PKS3 Polyketide synthase in Emiliania huxleyi

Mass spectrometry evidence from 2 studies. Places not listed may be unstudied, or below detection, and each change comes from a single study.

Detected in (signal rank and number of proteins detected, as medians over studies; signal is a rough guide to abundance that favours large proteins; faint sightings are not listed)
  cultured cells | no. 980 of 2300 (2 studies, 710 to 1300)

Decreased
  Emiliania huxleyi cultures | 100 nM HHQ vs DMSO control | 9.1x (n=4)
  axenic Emiliania huxleyi CCMP2090 cultures | 100 ng/ml HHQ vs DMSO vehicle control | 4.7x (n=4)